# TACSTD1 – Epithelial cell adhesion molecule in Macaca mulatta

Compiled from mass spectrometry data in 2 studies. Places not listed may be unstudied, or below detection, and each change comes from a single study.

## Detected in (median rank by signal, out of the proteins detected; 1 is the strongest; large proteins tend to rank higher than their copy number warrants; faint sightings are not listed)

- duodenum — #420 of 5900 (1 study)
- seminal plasma — #280 of 1600 (1 study)
- thyroid gland — #630 of 5000 (1 study)
- cecum — #2100 of 6500 (1 study)